ZNF768 immunoprecipitation from human U2OS osteosarcoma cells

ZNF768 is a zinc finger protein that binds a motif in the core of mammalian-wide interspersed repeats (MIRs) and is found at promoters of expressed genes. Its N-terminal heptad-repeat array resembles the C-terminal domain of RNA polymerase II. Endogenous ZNF768 was pulled down from U2OS cell lysates with a monoclonal antibody and compared with a subclass-matched control antibody against Pes1.

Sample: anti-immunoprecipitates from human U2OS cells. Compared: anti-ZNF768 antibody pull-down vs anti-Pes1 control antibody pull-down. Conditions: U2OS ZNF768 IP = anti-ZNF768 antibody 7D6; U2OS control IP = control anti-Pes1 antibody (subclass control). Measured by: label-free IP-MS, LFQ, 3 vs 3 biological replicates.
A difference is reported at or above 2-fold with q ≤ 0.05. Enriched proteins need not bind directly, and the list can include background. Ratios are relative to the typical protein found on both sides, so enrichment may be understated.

Of 261 proteins tested, 25 were enriched.

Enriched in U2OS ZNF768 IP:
* CEP170 (Centrosomal protein of 170 kDa) [Q5SW79] — 1200-fold, 3/3 agree
* AHNAK (Neuroblast differentiation-associated protein AHNAK) [Q09666] — 130-fold, 3/3 agree
* KIF2A (Kinesin-like protein KIF2A) [O00139] — 94-fold, 3/3 agree
* RRBP1 (Ribosome-binding protein 1) [Q9P2E9] — 19-fold, 3/3 agree
* STAU1 (Double-stranded RNA-binding protein Staufen homolog 1) [O95793] — 3.1-fold, 3/3 agree
* EEF1D (Elongation factor 1-delta) [P29692] — 2.8-fold, 3/3 agree
* HNRNPM (Heterogeneous nuclear ribonucleoprotein M) [P52272] — 2.6-fold, 3/3 agree
* GRSF1 (G-rich sequence factor 1) [Q12849] — 2.5-fold, 3/3 agree
* KIF2C (Kinesin-like protein KIF2C) [Q99661] — 2.2-fold, 3/3 agree

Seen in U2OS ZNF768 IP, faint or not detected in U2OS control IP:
* AEBP1 (Adipocyte enhancer-binding protein 1) [Q8IUX7] — 3/3 replicates
* ZNF768 (Zinc finger protein 768) [Q9H5H4] — 3/3 replicates
* USP13 (Ubiquitin carboxyl-terminal hydrolase 13) [Q92995] — 3/3 replicates
* ELP3 (Elongator complex protein 3) [Q9H9T3] — 3/3 replicates
* ELP2 (Elongator complex protein 2) [Q6IA86] — 3/3 replicates
* GAGE2D/GAGE2A/GAGE2E/… (G antigen 2D) [Q9UEU5] — 3/3 replicates
* ZNRD2 (Protein ZNRD2) [O60232] — 3/3 replicates
* SUGP2 (SURP and G-patch domain-containing protein 2) [Q8IX01] — 3/3 replicates
* G3BP1 (Ras GTPase-activating protein-binding protein 1) [Q13283] — 3/3 replicates
* CXorf38 (Uncharacterized protein CXorf38) [Q8TB03] — 3/3 replicates
* HERC2 (E3 ubiquitin-protein ligase HERC2) [O95714] — 3/3 replicates
* NOP56 (Nucleolar protein 56) [O00567] — 3/3 replicates
* PCMT1 (Protein-L-isoaspartate(D-aspartate) O-methyltransferase) [P22061] — 3/3 replicates
* MSANTD4 (Myb/SANT-like DNA-binding domain-containing protein 4) [Q8NCY6] — 3/3 replicates
* PAICS (Bifunctional phosphoribosylaminoimidazole carboxylase/phosphoribosylaminoimidazole succinocarboxamide synthetase) [P22234] — 3/3 replicates
* CHCHD3 (MICOS complex subunit MIC19) [Q9NX63] — 3/3 replicates

ZNF768 was detected only with its own antibody, as were the Elongator subunits ELP2 and ELP3 and USP13; the kinesins KIF2A and KIF2C are also enriched. The centrosomal protein CEP170 and the large scaffold AHNAK are the most strongly enriched; with a different antibody as control, antibody cross-reactivity cannot be excluded for individual hits.